# Oryza sativa TFIIB – Transcription initiation factor IIB [Q8W0W3]

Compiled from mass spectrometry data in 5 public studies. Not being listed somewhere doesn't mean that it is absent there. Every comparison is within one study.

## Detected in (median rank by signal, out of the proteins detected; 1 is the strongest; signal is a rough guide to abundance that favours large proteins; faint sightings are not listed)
  leaf | no. 2700 of 6800 (4 studies, 960 to 4200)
  seedling | no. 2700 of 4200 (1 study)

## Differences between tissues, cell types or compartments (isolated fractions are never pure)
  seed vs leaf [Oryza sativa]: 2.2-fold lower (n=3)